**Human host proteins in ancient dental calculus from the Narensu cemetery, Xinjiang**

Dental calculus, the mineralised plaque that builds up on teeth, was scraped from human burials at the Narensu cemetery in the mountains of Xinjiang, which span from about 3050 BCE to 1430 CE. Calculus traps proteins from saliva, gum fluid, oral bacteria and food, and these can survive for millennia. Here the recovered peptides were matched to proteins, and the human proteins from burials of all periods are pooled.

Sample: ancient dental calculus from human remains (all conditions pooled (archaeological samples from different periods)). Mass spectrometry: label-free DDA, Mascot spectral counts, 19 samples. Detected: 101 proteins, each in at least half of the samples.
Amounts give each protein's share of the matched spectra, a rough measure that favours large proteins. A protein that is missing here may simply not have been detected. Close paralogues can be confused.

1. ALB [P02768] | 130000 ppm
2. SERPINC1 [P01008] | 120000 ppm
3. SERPINA1 [P01009] | 84000 ppm
4. MPO [P05164] | 54000 ppm
5. S100A9 [P06702] | 41000 ppm
6. C3 [P01024] | 41000 ppm
7. SERPINA3 [P01011] | 29000 ppm
8. LTF [P02788] | 26000 ppm
9. DEFA3 [P59666] | 21000 ppm
10. PIP [P12273] | 21000 ppm
11. S100A8 [P05109] | 20000 ppm
12. SERPINB1 [P30740] | 19000 ppm
13. P0DOX7 – Immunoglobulin kappa light chain | 15000 ppm
14. CTSG [P08311] | 13000 ppm
15. SERPINB10 [P48595] | 13000 ppm
16. SERPINB3 [P29508] | 12000 ppm
17. BPI [P17213] | 11000 ppm
18. AMY1A [P0DUB6] | 10000 ppm
19. PGLYRP1 [O75594] | 10000 ppm
20. LYZ [P61626] | 9900 ppm
21. RETN [Q9HD89] | 8900 ppm
22. A2M [P01023] | 8900 ppm
23. LCN2 [P80188] | 8700 ppm
24. P0DOX5 – Immunoglobulin gamma-1 heavy chain | 8300 ppm
25. SERPING1 [P05155] | 7500 ppm
26. PRTN3 [P24158] | 7500 ppm
27. AZU1 [P20160] | 7300 ppm
28. CP [P00450] | 6600 ppm
29. SERPINB6 [P35237] | 6300 ppm
30. ORM1 [P02763] | 6200 ppm
31. APCS [P02743] | 5800 ppm
32. GGH [Q92820] | 5700 ppm
33. VTN [P04004] | 4900 ppm
34. VASP [P50552] | 4700 ppm
35. APOA1 [P02647] | 4500 ppm
36. IGHA1 [P01876] | 4400 ppm
37. SERPINF2 [P08697] | 4000 ppm
38. LCP1 [P13796] | 4000 ppm
39. ELANE [P08246] | 3800 ppm
40. ZG16B [Q96DA0] | 3500 ppm
41. P0DOX8 – Immunoglobulin lambda-1 light chain | 3500 ppm
42. MMP9 [P14780] | 3300 ppm
43. LEG1 [Q6P5S2] | 3300 ppm
44. MSN [P26038] | 3300 ppm
45. CDA [P32320] | 3300 ppm
46. PSAP [P07602] | 3300 ppm
47. TTR [P02766] | 3100 ppm
48. CRP [P02741] | 3100 ppm
49. C4A [P0C0L4] | 3000 ppm
50. TF [P02787] | 2900 ppm
51. KRT2 [P35908] | 2700 ppm
52. gap [A0ABT4I3Z7] from Actinomyces israelii | 2700 ppm
53. ANXA1 [P04083] | 2600 ppm
54. IGHM [P01871] | 2600 ppm
55. LCN1 [P31025] | 2500 ppm
56. ACTG1 [P63261] | 2500 ppm
57. P4HB [P07237] | 2400 ppm
58. HSPA1A [P0DMV8] | 2400 ppm
59. PLBD1 [Q6P4A8] | 2400 ppm
60. A0ABT4I6I6 – ATP synthase subunit beta from Actinomyces israelii | 2300 ppm
61. S100P [P25815] | 2300 ppm
62. NPM1 [P06748] | 2300 ppm
63. GAPDH [P04406] | 2300 ppm
64. SLPI [P03973] | 2200 ppm
65. TKT [P29401] | 2100 ppm
66. SERPINB8 [P50452] | 2100 ppm
67. PPIB [P23284] | 1900 ppm
68. NME1 [P15531] | 1900 ppm
69. RNASE3 [P12724] | 1900 ppm
70. SERPINA4 [P29622] | 1800 ppm
71. IGHG2 [P01859] | 1800 ppm
72. P0DOX2 – Immunoglobulin alpha-2 heavy chain | 1700 ppm
73. ATP5F1B [P06576] | 1700 ppm
74. APOD [P05090] | 1700 ppm
75. MYH9 [P35579] | 1700 ppm
76. AZGP1 [P25311] | 1700 ppm
77. S100A7 [P31151] | 1600 ppm
78. SERPIND1 [P05546] | 1500 ppm
79. GM2A [P17900] | 1500 ppm
80. AHSG [P02765] | 1400 ppm
81. HPX [P02790] | 1400 ppm
82. SERPINA7 [P05543] | 1400 ppm
83. DMBT1 [Q9UGM3] | 1400 ppm
84. CST4 [P01036] | 1400 ppm
85. CAMP [P49913] | 1300 ppm
86. TGM3 [Q08188] | 1200 ppm
87. atpA [A0A7T0LJD3] from Actinomyces respiraculi | 1200 ppm
88. PARK7 [Q99497] | 1100 ppm
89. CFB [P00751] | 1100 ppm
90. ITIH4 [Q14624] | 1100 ppm
91. ANXA3 [P12429] | 1100 ppm
92. HNRNPC [P07910] | 1100 ppm
93. TXN [P10599] | 990 ppm
94. SERPINA5 [P05154] | 950 ppm
95. HRG [P04196] | 920 ppm
96. JCHAIN [P01591] | 910 ppm
97. ORM2 [P19652] | 880 ppm
98. LDHA [P00338] | 820 ppm
99. IGLC2 [P0DOY2] | 800 ppm
100. CSTA [P01040] | 800 ppm
101. HSPA5 [P11021] | 710 ppm

Plasma proteins such as albumin, antithrombin-III, alpha-1-antitrypsin and complement C3 lead the list, alongside neutrophil granule proteins such as myeloperoxidase, S100-A8/A9, neutrophil defensin 3, cathepsin G and neutrophil elastase. This mix fits fluid seeping from inflamed gums into plaque. Salivary proteins such as prolactin-inducible protein, alpha-amylase, lysozyme and ZG16B are also present, and all of these ancient proteins are likely degraded. The values are each protein's share of the spectral counts, not absolute amounts.